## Rattus norvegicus Acyl carrier protein (LOC683884)

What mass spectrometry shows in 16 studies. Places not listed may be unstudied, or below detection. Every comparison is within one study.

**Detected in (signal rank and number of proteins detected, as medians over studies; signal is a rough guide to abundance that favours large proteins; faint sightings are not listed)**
- medial prefrontal cortex — no. 270 of 4500 (1 study)
- heart left ventricle — no. 180 of 1800 (2 studies, 150 to 200)
- spinal dorsal horn — no. 410 of 1700 (1 study)
- neocortex — no. 580 of 3300 (1 study)
- hippocampus — no. 650 of 3800 (4 studies, 540 to 1100)
- primary hepatocytes — no. 520 of 2200 (1 study)
- cortical neurons — no. 770 of 4700 (1 study)
- cardiomyocytes — no. 770 of 4200 (2 studies, 610 to 930)
- INS-1 cells — no. 1100 of 4600 (1 study)
- RCS cells — no. 1500 of 3400 (1 study)
- astrocytes — no. 2200 of 3700 (1 study)
- frontal cortex — no. 3100 of 6700 (1 study)
- nucleus accumbens — no. 3100 of 4600 (1 study)

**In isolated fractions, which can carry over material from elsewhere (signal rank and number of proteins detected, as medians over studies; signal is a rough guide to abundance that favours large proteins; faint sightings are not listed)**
- striatum, membranes — no. 380 of 2400 (1 study)

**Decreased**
- Torin1 vs untreated, Tex264 knockout — rat RCS chondrosarcoma cells — 1.7-fold (n=4)

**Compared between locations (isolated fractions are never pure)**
- cardiac fibroblasts vs cardiomyocytes — Rattus norvegicus — quantified only in cardiomyocytes (n=3)